## Tubulin alpha chain (LOC_Os03g51600), Oryza sativa

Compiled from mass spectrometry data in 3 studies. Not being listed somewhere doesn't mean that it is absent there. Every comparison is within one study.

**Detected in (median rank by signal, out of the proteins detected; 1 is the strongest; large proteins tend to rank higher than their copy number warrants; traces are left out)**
* anther: rank 200 of 1600 (1 study)
* seed: rank 3800 of 6000 (1 study)

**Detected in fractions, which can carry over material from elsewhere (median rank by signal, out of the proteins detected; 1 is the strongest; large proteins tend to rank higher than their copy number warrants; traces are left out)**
* etiolated seedling, plasma membrane: rank 37 of 1500 (1 study)